# TANK TRAF family member-associated NF-kappa-B activator, Homo sapiens

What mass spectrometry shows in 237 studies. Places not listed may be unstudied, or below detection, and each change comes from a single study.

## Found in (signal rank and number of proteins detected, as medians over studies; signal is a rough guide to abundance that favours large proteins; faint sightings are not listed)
- RC-K8 cells | rank 1200 of 7800 (1 study)
- IMR-90 cells | rank 1700 of 7500 (1 study)
- cultured adipocytes | rank 1800 of 6000 (1 study)
- monocyte-derived mature dendritic cells | rank 1500 of 3900 (1 study)
- mature monocyte-derived dendritic cells | rank 1500 of 3800 (1 study)
- mature monocyte-derived dendritic cells (Homo sapiens with human herpesvirus 2) | rank 1700 of 3800 (1 study)
- Ramos cells | rank 2300 of 6600 (3 studies, 1900 to 2300)
- lymphoma cell lines | rank 2700 of 9100 (1 study)
- low-density neutrophils | rank 1700 of 3100 (1 study)
- germinal vesicle oocytes | rank 2300 of 6000 (1 study)
- T2 cells | rank 2100 of 4700 (1 study)
- monocyte-derived mature dendritic cells (Homo sapiens with Human alphaherpesvirus 2) | rank 2000 of 3900 (1 study)
- 2-cell embryo | rank 2500 of 6100 (1 study)
- BT40 cells | rank 2200 of 4600 (1 study)
- CD8+ CAR-T cells | rank 2600 of 6400 (1 study)
- MRC-5 cells (Homo sapiens with Simian adenovirus Y25 with Severe acute respiratory syndrome coronavirus 2) | rank 2500 of 5900 (1 study)
- blood platelets | rank 2100 of 4100 (1 study)
- monocyte-derived mature dendritic cells (Homo sapiens with Human alphaherpesvirus 1) | rank 2100 of 3900 (1 study)
- neutrophils | rank 1800 of 2800 (3 studies, 1800 to 3300)
- MRC-5 cells | rank 2600 of 5900 (1 study)
- CD34+ hematopoietic stem/progenitor cells | rank 2900 of 7000 (1 study)
- mature monocyte-derived dendritic cells (Homo sapiens with human herpesvirus 1) | rank 2200 of 3800 (1 study)
- RPE1 cells | rank 2000 of 3000 (1 study)
- CD8+ T cell clones | rank 1900 of 2800 (1 study)
- cancer cell lines | rank 3100 of 7300 (1 study)
- HaCaT cells (Homo sapiens with Human alphaherpesvirus 1) | rank 2700 of 5800 (1 study)
- chronic lymphocytic leukemia cells | rank 2300 of 4000 (2 studies, 2000 to 2700)
- HMy2.C1R cells | rank 3200 of 7700 (1 study)
- fibroblasts | rank 3200 of 7300 (1 study)
- MCF7 and T47D cells | rank 3200 of 7400 (1 study)
- colon goblet cells | rank 3100 of 6800 (1 study)
- HT-29 cells | rank 3200 of 7500 (5 studies, 1200 to 4700)
- foreskin fibroblasts | rank 3200 of 7200 (1 study)
- pleura | rank 2800 of 5500 (1 study)
- MDA-MB-468 cells | rank 3600 of 8800 (2 studies, 3400 to 3800)
- T cells | rank 2500 of 4200 (2 studies, 1900 to 3000)
- memory T cells | rank 2900 of 5500 (1 study)
- mesenchymal stem cells | rank 3200 of 6900 (2 studies, 2900 to 3500)
- CD4+CCR6+ T cells | rank 2800 of 5000 (1 study)
- HFFF2 cells | rank 3200 of 6700 (1 study)
- pancreatic cancer cell lines | rank 2400 of 3500 (1 study)
- fibroblasts (Homo sapiens with Murine respirovirus) | rank 3400 of 7300 (1 study)
- jejunal enteroids | rank 3300 of 6700 (1 study)
- jejunal mucosa | rank 3300 of 6400 (1 study)
- cultured breast cell line | rank 3400 of 6900 (1 study)
- microglia | rank 3500 of 7200 (1 study)
- bone marrow plasma cells | rank 3200 of 5900 (1 study)
- SNU-C5 cells (Homo sapiens with Escherichia coli) | rank 4000 of 9100 (1 study)
- HFFF-TERT fibroblasts (Homo sapiens with Human betaherpesvirus 5) | rank 3700 of 7800 (1 study)
- SNU-C5 cells | rank 3800 of 8000 (1 study)
- CD4+ CAR-T cells | rank 3000 of 5100 (1 study)
- luminal progenitor cells | rank 3300 of 5800 (1 study)
- AML cells | rank 3500 of 6600 (1 study)
- peripheral blood mononuclear cells | rank 3400 of 6100 (4 studies, 3000 to 3800)
- adrenal gland | rank 3600 of 6900 (2 studies)
- THP-1 macrophages | rank 3000 of 4800 (4 studies, 2100 to 4100)
- HFFF-TERT fibroblasts (Homo sapiens with human cytomegalovirus) | rank 3700 of 7300 (1 study)
- SK-N-SH cells (Homo sapiens with Severe acute respiratory syndrome coronavirus 2) | rank 3000 of 4600 (1 study)
- OCI-Ly1 cells | rank 3900 of 7900 (1 study)
- A-498 cells | rank 3800 of 7400 (1 study)
- induced neurons | rank 3900 of 8000 (2 studies, 2200 to 5700)
- ovarian clear cell carcinoma cells | rank 3500 of 6100 (1 study)
- urothelial cells (Homo sapiens with BK polyomavirus) | rank 3900 of 7500 (1 study)
- monocyte-derived macrophages | rank 3400 of 5800 (3 studies, 3000 to 3800)
- AsPC-1 cells | rank 3700 of 6700 (1 study)
- urothelial cells | rank 3900 of 7500 (1 study)
- Huh7 cells | rank 4500 of 9800 (3 studies, 3100 to 5200)
- LNCaP AI cells | rank 3800 of 6700 (1 study)
- MM.1S cells | rank 4000 of 7600 (2 studies, 3900 to 4200)
- MDA-MB-231 cells | rank 4300 of 8500 (6 studies, 3900 to 6300)
- HCT116 cells | rank 3900 of 6700 (11 studies, middle half 3000 to 4400)
- H1299 cells | rank 4200 of 7500 (2 studies, 4000 to 4400)
- mesangial cells | rank 4000 of 6800 (1 study)
- SK-N-BE(2) cells | rank 4200 of 7600 (1 study)
- pancreas | rank 3900 of 6200 (1 study)
- SW480 cells | rank 4200 of 7200 (2 studies, 2200 to 6200)
- BT-549 cells | rank 4300 of 7500 (1 study)
- 1321N1 cells | rank 5100 of 11000 (1 study)
- Calu-3 cells (Homo sapiens with Severe acute respiratory syndrome coronavirus 2) | rank 4300 of 7500 (2 studies, 3600 to 5000)
- cerebral organoids | rank 3900 of 6100 (1 study)
- LM2 cells | rank 4300 of 7400 (1 study)
- iPSC-derived macrophages | rank 4800 of 9100 (1 study)
- cardiac endothelial cells | rank 4600 of 8400 (1 study)
- A549-hACE2 cells (Homo sapiens with Severe acute respiratory syndrome coronavirus 2) | rank 4100 of 6700 (1 study)
- ovarian tumor | rank 4800 of 8900 (1 study)
- articular chondrocytes | rank 4300 of 7200 (1 study)
- kidney tubular epithelial cells | rank 4900 of 9200 (1 study)
- A549 cells | rank 4400 of 7400 (8 studies, middle half 4100 to 5100)
- U-87 MG cells | rank 4500 of 7900 (2 studies, 4400 to 4700)
- Jurkat cells | rank 4500 of 7500 (1 study)
- MCF10A cells | rank 4700 of 8300 (2 studies, 4200 to 5200)
- HaCaT cells | rank 4500 of 7700 (2 studies, 2600 to 6400)
- TIG-3 cells | rank 4200 of 6700 (1 study)
- bone marrow mesenchymal stem cells | rank 4300 of 7100 (1 study)
- colon organoids | rank 4500 of 7500 (1 study)
- colorectal tumor | rank 5200 of 10000 (1 study)
- MD55A3 cells | rank 4500 of 7700 (1 study)
- tumor | rank 4100 of 6200 (1 study)
- renal proximal tubular epithelial cells | rank 4500 of 7500 (1 study)
- medulloblastoma | rank 4700 of 8200 (1 study)
- A549-hACE2 cells | rank 4300 of 6700 (1 study)
- medulloblastoma tumor | rank 4700 of 8300 (1 study)
- HFFF2 cells (Homo sapiens with Human betaherpesvirus 5) | rank 4300 of 6800 (1 study)
- A549 cells (Homo sapiens with Simian adenovirus Y25 with Severe acute respiratory syndrome coronavirus 2) | rank 4200 of 6400 (1 study)
- lung endothelial cells | rank 4800 of 8500 (1 study)
- MCF7 cells | rank 4800 of 8400 (4 studies, 3400 to 5400)
- kidney endothelial cells | rank 4900 of 8500 (1 study)
- osteoblasts | rank 4500 of 7100 (1 study)
- renal proximal tubular epithelial cells (Homo sapiens with BK polyomavirus) | rank 4600 of 7500 (1 study)
- KCNR cells | rank 5000 of 8700 (1 study)
- lentoid bodies | rank 5000 of 8700 (1 study)
- SUM159PT cells | rank 4400 of 6800 (2 studies, 4200 to 4600)
- dermal microvascular endothelial cells | rank 4300 of 6500 (1 study)
- K562 cells | rank 4700 of 7700 (7 studies, 1600 to 5800)
- synovial fibroblasts | rank 4200 of 6000 (1 study)
- HEK293 cells | rank 5100 of 9000 (3 studies, 2700 to 5900)
- ARPE-19 cells | rank 4900 of 8300 (1 study)
- THP-1 cells | rank 4600 of 7100 (1 study)
- blood outgrowth endothelial cells | rank 5000 of 8300 (1 study)
- mammary xenograft tumor (Homo sapiens with Mus musculus) | rank 4900 of 8100 (1 study)
- glioblastoma cells | rank 5100 of 8700 (2 studies, 4600 to 5600)
- endothelial colony forming cells | rank 5000 of 8300 (1 study)
- LS180 cells | rank 5700 of 11000 (1 study)
- iPSC-derived retinal pigment epithelium | rank 4800 of 7600 (1 study)
- SH-SY5Y cells | rank 5200 of 8700 (7 studies, 4400 to 6000)
- umbilical vein endothelial cells | rank 4500 of 6500 (1 study)
- fibroblasts (Homo sapiens with human cytomegalovirus) | rank 4500 of 6600 (1 study)
- THP-1 macrophages (Homo sapiens with Vaccinia virus) | rank 4700 of 7200 (1 study)
- HepG2 cells | rank 5000 of 8200 (4 studies, 3700 to 5500)
- pericytes (Homo sapiens with Severe acute respiratory syndrome coronavirus 2) | rank 4500 of 6500 (1 study)
- pericytes (Homo sapiens with Human immunodeficiency virus 1 with Severe acute respiratory syndrome coronavirus 2) | rank 4500 of 6500 (1 study)
- hTERT RPE-1 cells | rank 5000 of 7800 (2 studies, 4400 to 5600)
- cholangiocytes | rank 4900 of 7500 (1 study)
- NCI-H929 cells | rank 5200 of 8500 (1 study)
- giant cell tumor of bone cells | rank 4700 of 7000 (1 study)
- T-ALL cells | rank 4900 of 7500 (1 study)
- liver endothelial cells | rank 5200 of 8400 (1 study)
- A549 cells (Homo sapiens with Influenza A virus) | rank 5300 of 8600 (1 study)
- transplanted colon organoids | rank 4700 of 6700 (1 study)
- JJN-3 cells | rank 5300 of 8400 (1 study)
- HEK293T cells | rank 4900 of 7300 (6 studies, 2300 to 6100)
- WM239A cells | rank 4900 of 7200 (1 study)
- Huh7 cells (Homo sapiens with MERS coronavirus) | rank 4800 of 6900 (1 study)
- leukemic stem/progenitor cells | rank 5200 of 7800 (1 study)
- brain endothelial cells | rank 5400 of 8500 (1 study)
- embryoid bodies | rank 5500 of 9000 (1 study)
- iPSC-derived neural cells | rank 5300 of 8300 (1 study)
- NCI-H1568 cells | rank 5000 of 7200 (1 study)
- MV4-11 cells | rank 5100 of 7400 (1 study)
- HUVEC | rank 5500 of 8500 (3 studies, 2700 to 5900)
- PC-3 cells | rank 5200 of 7500 (3 studies, 4500 to 5300)
- aortic endothelial cells | rank 5600 of 8600 (1 study)
- NALM-6 cells | rank 5500 of 8100 (1 study)
- SK-MEL-28 cells | rank 6400 of 11000 (1 study)
- OPM-2 cells | rank 5600 of 8100 (1 study)
- embryonic stem cells | rank 6000 of 9300 (2 studies, 5600 to 6300)
- U2OS cells | rank 5700 of 8300 (2 studies, 5500 to 5800)
- PANC-1 cells | rank 5800 of 8600 (1 study)
- iPSC-derived dopaminergic neurons | rank 5900 of 8800 (1 study)
- TT cells | rank 5600 of 8100 (1 study)
- induced pluripotent stem cells | rank 6300 of 9600 (1 study)
- D283 Med cells | rank 6300 of 9600 (1 study)
- MAST109 cells | rank 6100 of 8700 (1 study)

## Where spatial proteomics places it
- cytosol | HEK293 cells, SGBS adipocytes, SGBS preadipocytes

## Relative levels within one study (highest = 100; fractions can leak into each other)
- haematopoietic and lymphoid cancer cell lines 100, kidney cancer cell lines 91, autonomic ganglia cancer cell lines 74, large intestine cancer cell lines 71, down to prostate cancer cell lines 35
- HCC1569 cells 100, HCC70 cells 62, HCC1954 cells 60, MCF7 cells 59, down to SK-BR-3 cells 48
- MDA-MB-468 cells 100, HCC1937 cells 89, SUM185PE cells 75, MDA-MB-231 cells 64, down to HCC2157 cells 40
- foreskin fibroblasts 100, embryoid bodies 30, induced pluripotent stem cells 28
- HT-29 cells 100, induced pluripotent stem cells 14, RKO cells 13
- TALL-104 cells 100, COG-LL-356h cells 65, CCRF-SB cells 44, DND-41 cells 37, down to MOLT-14 cells 15

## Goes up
- human Calu-3 cells; SARS-CoV-2 infection (24 h) vs mock: 1.4-fold (n=3)
- embryoid bodies differentiated from human HS980 embryonic stem cells vs human HS980 embryonic stem cells; embryoid body differentiation vs undifferentiated stem cells: 1.6-fold (n=3)
- FACS-sorted erythroid cells from in vitro differentiation of human CD34+ hematopoietic stem and progenitor cells; polychromatophilic stage vs late basophilic stage: 1.6-fold (n=4)
- FACS-sorted erythroid cells from in vitro differentiation of human CD34+ hematopoietic stem and progenitor cells; orthochromatic stage vs polychromatophilic stage: 2.2-fold (n=4)
- human HCT-116 colon cancer cells; CB039 (24 h) vs DMSO: 1.6-fold (n=4)
- human HCT-116 colon cancer cells; CB093 (24 h) vs DMSO: 1.7-fold (n=4)
- human HCT116 cells; indisulam (24 h) vs DMSO: 1.5-fold (n=6)
- human HCT116 colorectal cancer cells; CSC-enriched spheroids in serum-free 3D culture vs adherent parental cells in serum-containing medium: 19-fold (n=3)
- human HEK293 cells; ATP5F1B knockout vs wild type: 1.9-fold (n=3)
- human hiPSC-derived Ngn2-induced neurons vs human hiPSCs; Ngn2-induced neurons (18 days) vs hiPSCs: 3.2-fold (n=2)
- human iPSC-derived cells carrying doxycycline-inducible NGN2, cultured feeder-free; day 7 of neuronal induction vs undifferentiated iPSCs: 2-fold (n=3)
- immortalized human KM155C25 skeletal muscle satellite cells; differentiation day 1 (24 h) vs proliferating myoblasts (day -1): 1.3-fold (n=3)
- human MCF-7 breast cancer cells; FGF2 (24 h) vs control: 2.1-fold (n=3)
- human MCF-7 breast cancer cells; FGF4 (24 h) vs control: 1.7-fold (n=3)
- human MCF7 breast cancer cells; long-term estrogen-deprived (LTED) cells in their own estrogen-free medium vs parental cells in normal medium: 1.6-fold (n=3)
- human MDA-MB-231 breast cancer cells; palbociclib (7 days) vs DMSO, in serum-containing medium: 1.3-fold (n=2)
- human MDA-MB-231 breast cancer cells; palbociclib (7 days) vs DMSO, serum-free medium for the last 24 h: 1.3-fold (n=3)
- in vitro polarized macrophages derived from blood monocytes of healthy donors; M1 polarization (LPS + IFN-gamma) vs M2 polarization (IL-4 + IL-13): 2.2-fold (n=3)
- pancreatic cells differentiated in vitro from human embryonic stem cell line HUES8; day 59 duct-like organoids vs day 13 pancreatic progenitors: 2.3-fold (n=3)
- human PC3 cells; compound T (48 h) vs DMSO: 1.6-fold (n=3)
- human RC-K8 lymphoma cell clones; ZNF217 knockout vs wild type: 1.8-fold (n=4)
- human ReNcell neural stem cells differentiated into neurons; day 3 vs day 0 of neuronal induction, 2D culture: 2-fold (n=2)
- human ReNcell neural stem cells differentiated into neurons; day 8 vs day 0 of neuronal induction, 2D culture: 2-fold (n=2)
- human ReNcell neural stem cells differentiated into neurons; day 18 vs day 0 of neuronal induction, 2D culture: 2.8-fold (n=2)
- human SW620 colorectal adenocarcinoma cells vs human SW480 colorectal adenocarcinoma cells; SW620 vs SW480 cells: 1.4-fold (n=3)
- PMA-differentiated human THP-1 macrophages; LPS + IFNγ (48 h) vs PBS control: 7.8-fold (n=4)
- human U1 promonocytic cells latently infected with HIV-1; prostratin vs untreated: 1.6-fold (n=3)

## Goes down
- primary B cells isolated from human peripheral blood and cultured; EBV infection (4 days) vs uninfected: 1.4-fold (n=3)
- primary B cells isolated from human peripheral blood and cultured; EBV infection (7 days) vs uninfected: 1.5-fold (n=3)
- primary B cells isolated from human peripheral blood and cultured; EBV infection (14 days) vs uninfected: 1.5-fold (n=3)
- human HCT116 colorectal cancer cells; BRG1 knockout after 8 months vs early time point: 1.9-fold (n=2)
- human HT29 colorectal cancer cells; PHD2 and GSTP1 double knockout vs control: 2.1-fold (n=3)
- human Huh7.5 hepatoma cells transduced with lentivirus; Zika virus infection vs mock, in empty-vector control cells: quantified only in control mock (n=4)
- human induced pluripotent stem cells 201B7 vs human dermal fibroblasts HDF1388 in culture; iPSC 201B7 vs parental dermal fibroblasts: 4-fold (n=3)
- human Ff-I01 iPSCs differentiated into hepatocyte-like cells in 2D culture; day 7 of differentiation vs day 0 iPSCs: 1.9-fold (n=3)
- human Ff-I01 iPSCs differentiated into hepatocyte-like cells in 2D culture; day 9 of differentiation vs day 0 iPSCs: 1.5-fold (n=3)
- human K562 chronic myeloid leukemia cells and their imatinib-resistant derivative ImR; imatinib-resistant ImR vs parental K562, both drug-free: 1.8-fold (n=4)
- human MOLM-14 acute myeloid leukemia cells; 100 nM crenolanib vs DMSO control: 1.9-fold (n=3)
- human PaTu-8902 pancreatic cancer cells; 500 nM brequinar (7 days) vs DMSO: 2-fold (n=3)
- human PaTu-8902 pancreatic cancer cells; 5 uM brequinar (7 days) vs DMSO: 1.4-fold (n=3)
- human RPE1 cells arrested in G1 with palbociclib; enlarged cells vs contact-inhibited cells, both in palbociclib for 6 days: 1.4-fold (n=3)
- human SUM159 breast cancer cells; MZ1-resistant vs parental: 2.1-fold (n=4)
- PMA-differentiated human THP-1 macrophages; MVA infection (12 h) vs mock-infected (12 h): 1.3-fold (n=2)

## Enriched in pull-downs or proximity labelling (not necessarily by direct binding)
- RIME pull-downs from human 42D enzalutamide-resistant prostate cancer cells; ARNTL pull-down vs IgG, enzalutamide-resistant 42D cells: quantified only in ARNTL 42D (n=4)
- anti-HA pull-downs from human cultured cells arrested in mitosis with nocodazole and treated with BI-2536; PLK1-3HA pull-down vs control pull-down: 27-fold (n=6)
- streptavidin pull-downs of biotinylated proteins from human HCT116 cells expressing endogenous miniTurbo fusions; TOM20-miniTurbo BioID vs CPT1A-miniTurbo BioID control: 2.2-fold (n=2)
- streptavidin pull-downs of biotinylated proteins from human Flp-In T-REx HEK293 cells; TurboID-SCAPER pull-down vs untagged cells, both with combretastatin A4: 5.7-fold (n=2)
- streptavidin pull-downs of biotinylated proteins from human HEK293 DPP9 knockout Flp-In T-REx cells; HA-miniTurboID-DPP9 S730A pull-down vs cells without bait, both with thapsigargin: quantified only in mTB-DPP9 S730A bait (n=2)
- streptavidin pull-downs from human HEK293T cells transiently expressing BirA* fusion proteins; BirA*-LSD1 pull-down vs BirA*-NLS: quantified only in LSD1 bait (n=3)
- anti-GFP pull-downs from human HEK293T cells transiently expressing GFP-fusion proteins; GFP-TRIB3 C-terminal deletion pull-down vs GFP alone: quantified only in TRIB3 dC (n=3)
- antibody pull-downs from human iPSC-derived induced neurons (iNeurons) at day 17; anti-TBK1 (Abcam) pull-down vs IgG control: quantified only in TBK1 Abcam (n=2)
- streptavidin pull-downs of biotinylated proteins from human Jurkat T cells; Kv1.3-TurboID fusion pull-down vs non-TurboID control pull-down: quantified only in Kv1.3-TurboID (n=3)
- streptavidin pull-downs of biotin-labelled proteins from MALT1-knockout Jurkat cells reconstituted with UltraID constructs; UltraID-MALT1 wild type vs UltraID-P2A-MALT1 control: quantified only in UltraID-MALT1 wt (n=3)
- RIME pull-downs from human LNCaP prostate cancer cells; ARNTL pull-down vs IgG, cells in FBS: quantified only in ARNTL FBS (n=4)
- RIME pull-downs from human LNCaP prostate cancer cells; ARNTL pull-down vs IgG, cells treated with enzalutamide for 48 h: quantified only in ARNTL enzalutamide (n=4)
- TNF receptor complexes pulled down with TNF from human melanoma cells; biotinylated TNF pulldown vs unlabeled TNF control: 20-fold (n=3)
- streptavidin pull-downs of biotinylated proteins from human MRC-5/hTERT lung fibroblasts expressing TurboID fusions; IFNAR2-TurboID vs Lyn11-GFP-TurboID, no IFN-α2: 2.5-fold (n=3)
- streptavidin pull-downs from human NB4 promyelocytic leukemia cells differentiated with ATRA for 7 days; BirA-KINDLIN3 vs wild type, both with biotin: 19-fold (n=3)
- streptavidin pull-downs from human cells with doxycycline-induced NRAS Q61R expression after 14 days of senescence induction; 673A-MA probe pull-down vs DMSO no-probe control: quantified only in 673A-MA probe (n=4)
- streptavidin pull-downs of biotinylated proteins from human U87-MG cells expressing doxycycline-induced MX2 constructs with TurboID; MX2-TurboID fusion vs TurboID released from MX2 (T2A control), no interferon: 2.4-fold (n=4)

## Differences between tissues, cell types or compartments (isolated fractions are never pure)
- Homo sapiens CD4+ T cells; nucleus vs cytosol, resting cells: 3.5-fold lower (n=3)
- Homo sapiens CD4+ T cells; membrane/organelle fraction vs cytosol, resting cells: 2.7-fold lower (n=3)
- Homo sapiens; fibroblasts vs iPSCs: 3.6-fold higher (n=3)
- Homo sapiens; foreskin fibroblasts vs H9 embryonic stem cells: 1.5-fold higher (n=3)
- Homo sapiens; foreskin fibroblasts vs HS980 embryonic stem cells: 1.7-fold higher (n=3)
- Homo sapiens; HT-29 cells vs iPSCs: 7.3-fold higher (n=3)

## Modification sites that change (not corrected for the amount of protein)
- K195 ubiquitination (GlyGly on lysine) (Q92844): human HepG2 cells stably transduced with lentivirus; serpinc1 overexpression vs control lentivirus: 2.8-fold higher (n=3)
- K199 ubiquitination (GlyGly on lysine) (Q92844): human HepG2 cells stably transduced with lentivirus; serpinc1 overexpression vs control lentivirus: 2.6-fold higher (n=3)
- S116 phosphorylation (Q92844): human PANC-1 pancreatic carcinoma cells; vvDD-IL2 vaccinia virus infection vs mock: 1.3-fold lower (n=4)
- S117 phosphorylation (Q92844): human BL-2 Burkitt lymphoma cells; 30 min anti-IgM stimulation vs unstimulated, both with DMSO solvent: 1.8-fold lower (n=2)
- S117 phosphorylation (Q92844): human retinal pigment epithelial cells; USP7 inhibitor (2 h) vs untreated: 1.6-fold higher (n=3)
- S117 phosphorylation (Q92844): human retinal pigment epithelial cells; USP7 inhibitor (4 h) vs untreated: 1.9-fold higher (n=2)
- S117 phosphorylation (Q92844): human retinal pigment epithelial cells; okadaic acid vs untreated: 1.4-fold higher (n=3)
- S117 phosphorylation (Q92844): human RPE-1 retinal pigment epithelial cells; DYRK1A(WT)-SFB overexpression vs parental: 2.1-fold lower (n=4)
- S117 phosphorylation (Q92844): human RPE-1 retinal pigment epithelial cells; kinase-dead DYRK1A(K188R)-SFB vs wild-type DYRK1A-SFB overexpression: 2.3-fold higher (n=4)
- S117 phosphorylation (Q92844): human pluripotent stem cells differentiating into cerebral organoids; 4 days vs 0 min of differentiation: 2-fold lower (n=4)
- S117 phosphorylation (Q92844): human pluripotent stem cells differentiating into cerebral organoids; 8 days vs 0 min of differentiation: 1.5-fold lower (n=4)
- S117 phosphorylation (Q92844): human U251 glioblastoma cells; 10 µM ALGERNON (72 h) vs untreated: 1.7-fold higher (n=4)
- S126 phosphorylation (Q92844): human HCT116 cells; Salmonella infection (30 min) vs uninfected: 6.2-fold higher (n=3)
- S126 phosphorylation (Q92844): human HCT116 cells; Salmonella infection (2 h) vs uninfected: 2.7-fold higher (n=3)
- S126 phosphorylation (Q92844): human HCT116 cells; Salmonella infection for 2 h vs 30 min: 2.4-fold lower (n=3)
- S129 phosphorylation (Q92844): human ACHN kidney cancer cells with RICTOR shRNA vs human ACHN kidney cancer cells with scrambled shRNA; RICTOR shRNA vs scrambled shRNA, both not irradiated: 1.9-fold lower (n=4)
- S129 phosphorylation (Q92844): washed blood platelets from healthy adult volunteers; CRP-XL (10 µg/ml, 5 min) vs resting: 2.3-fold lower (n=5)
- S129 phosphorylation (Q92844): human cardiac myocytes (HCM) in culture; 10% serum (10 min) vs untreated: 6.2-fold lower (n=4)
- S129 phosphorylation (Q92844): human HCT116 cells; Salmonella infection (30 min) vs uninfected: 2-fold lower (n=3)
- S129 phosphorylation (Q92844): human HMEC-1 microvascular endothelial cells; cardiac progenitor cell EVs (30 min) vs PBS: 1.5-fold lower (n=3)
- S129 phosphorylation (Q92844): human PANC-1 pancreatic carcinoma cells; vvDD-IL2 vaccinia virus infection vs mock: 1.4-fold lower (n=4)
- S129 phosphorylation (Q92844): human RC-K8 lymphoma cell clones; ZNF217 knockout vs wild type: 2.1-fold higher (n=4)
- S129 phosphorylation (Q92844): human RPE-1 retinal pigment epithelial cells; DYRK1A(WT)-SFB overexpression vs parental: 1.5-fold higher (n=4)
- S129 phosphorylation (Q92844): human RPE-1 retinal pigment epithelial cells; kinase-dead DYRK1A(K188R)-SFB vs wild-type DYRK1A-SFB overexpression: 1.4-fold lower (n=4)
- S129 phosphorylation (Q92844): human skin-derived mast cells cultured from skin; SCF (8 min) vs untreated: 3.5-fold lower (n=3)
- S129 phosphorylation (Q92844): human skin-derived mast cells cultured from skin; SCF (30 min) vs untreated: 3.6-fold lower (n=3)
- S129 phosphorylation (Q92844): human skin-derived mast cells cultured from foreskin tissue; SCF (8 min) vs untreated: 3.5-fold lower (n=3)
- S129 phosphorylation (Q92844): human skin-derived mast cells cultured from foreskin tissue; SCF (30 min) vs untreated: 3.6-fold lower (n=3)
- S208 phosphorylation (Q92844): human HaCaT cells; 10% serum (10 min) vs untreated: 10-fold higher (n=4)
- S208 phosphorylation (Q92844): human HCT116 cells; Salmonella infection (30 min) vs uninfected: 3.4-fold higher (n=3)
- S208 phosphorylation (Q92844): human HCT116 cells; Salmonella infection (2 h) vs uninfected: 1.9-fold higher (n=3)
- S208 phosphorylation (Q92844): human HCT116 cells; Salmonella infection for 2 h vs 30 min: 1.9-fold lower (n=3)
- S208 phosphorylation (Q92844): mononuclear cells from acute myeloid leukemia patient blood, snap-frozen; overnight delay vs direct processing, both snap-frozen: quantified only in overnight, snap-frozen (n=2)
- S208 phosphorylation (Q92844): human ML-1 cells; 10% serum (10 min) vs untreated: 2.3-fold higher (n=4)
- S208 phosphorylation (Q92844): human retinal pigment epithelial cells; USP7 inhibitor (4 h) vs untreated: 1.3-fold higher (n=2)
- S208 phosphorylation (Q92844): human retinal pigment epithelial cells; okadaic acid vs untreated: 4.6-fold higher (n=3)
- S208 phosphorylation (Q92844): CMAS knockout THP-1 macrophages stimulated with LPS; lipid-tethered Siglec-9 glycopolypeptide vs vehicle, both with LPS for 5 min: 1.8-fold higher (n=3)
- S225 phosphorylation (Q92844): human HCT116 cells; Salmonella infection (30 min) vs uninfected: 7.1-fold higher (n=3)
- S225 phosphorylation (Q92844): human HCT116 cells; Salmonella infection (2 h) vs uninfected: 4.2-fold higher (n=3)
- S225 phosphorylation (Q92844): mononuclear cells from acute myeloid leukemia patient blood, snap-frozen; overnight delay vs direct processing, both snap-frozen: 3.6-fold higher (n=2)
- S225 phosphorylation (Q92844): human SW837 colorectal cancer cells; MRTX1257 (24 h) vs DMSO: 1.3-fold lower (n=4)
- S225 phosphorylation (Q92844): CMAS knockout THP-1 macrophages stimulated with LPS; soluble Siglec-9 glycopolypeptide vs vehicle, both with LPS for 5 min: 1.8-fold higher (n=3)
- S225 phosphorylation (Q92844): CMAS knockout THP-1 macrophages stimulated with LPS; lipid-tethered Siglec-9 glycopolypeptide vs vehicle, both with LPS for 5 min: 2.5-fold higher (n=3)
- S228 phosphorylation (Q92844): human HCT116 cells; Salmonella infection (30 min) vs uninfected: 8.8-fold higher (n=3)
- S228 phosphorylation (Q92844): human HCT116 cells; Salmonella infection (2 h) vs uninfected: 4.2-fold higher (n=3)
- S228 phosphorylation (Q92844): human HCT116 cells; Salmonella infection for 2 h vs 30 min: 2-fold lower (n=3)
- S228 phosphorylation (Q92844): mononuclear cells from acute myeloid leukemia patient blood, snap-frozen; overnight delay vs direct processing, both snap-frozen: quantified only in overnight, snap-frozen (n=2)
- S257 phosphorylation (Q92844): human BT-474 cells; 10% serum (10 min) vs untreated: 7-fold higher (n=4)
- S257 phosphorylation (Q92844): human DLD-1 cells; 10% serum (10 min) vs untreated: 13-fold higher (n=4)
- S257 phosphorylation (Q92844): human ML-1 cells; 10% serum (10 min) vs untreated: 3.6-fold higher (n=4)
- S257 phosphorylation (Q92844): human skin-derived mast cells cultured from skin; SCF (8 min) vs untreated: quantified only in SCF 8 min (n=3)
- S257 phosphorylation (Q92844): human skin-derived mast cells cultured from foreskin tissue; SCF (8 min) vs untreated: quantified only in SCF 8 min (n=3)
- S378 phosphorylation (Q92844): human HCT116 cells; Salmonella infection (30 min) vs uninfected: 2.9-fold higher (n=3)
- S380 phosphorylation (Q92844): human ML-1 cells; 10% serum (10 min) vs untreated: 4.3-fold higher (n=4)
- S384 phosphorylation (Q92844): human HCT116 cells; Salmonella infection (30 min) vs uninfected: 5.5-fold higher (n=3)
- S384 phosphorylation (Q92844): human HCT116 cells; Salmonella infection (2 h) vs uninfected: 2.6-fold higher (n=3)
- S384 phosphorylation (Q92844): human HCT116 cells; Salmonella infection for 2 h vs 30 min: 2.2-fold lower (n=3)
- S384 phosphorylation (Q92844): human U937 cells (control clones); TNF (15 min) vs untreated: quantified only in TNF 15 min (n=7)